== RO60, RNA-binding protein RO60 in Bos taurus ==

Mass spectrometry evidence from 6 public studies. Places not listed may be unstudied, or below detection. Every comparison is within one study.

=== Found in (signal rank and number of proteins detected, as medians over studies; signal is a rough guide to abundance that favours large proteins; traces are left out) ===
submandibular gland: rank 790 of 3100 (1 study)
granulosa cells: rank 1300 of 4100 (1 study)
myoblasts: rank 1400 of 4800 (1 study)
kidney: rank 1900 of 5200 (1 study)
arcuate nucleus: rank 2900 of 4300 (1 study)

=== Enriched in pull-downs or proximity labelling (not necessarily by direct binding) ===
immunoprecipitates from bovine testis | anti-alpha4s pull-down vs OX8 control antibody pull-down | 6.8× (n=4)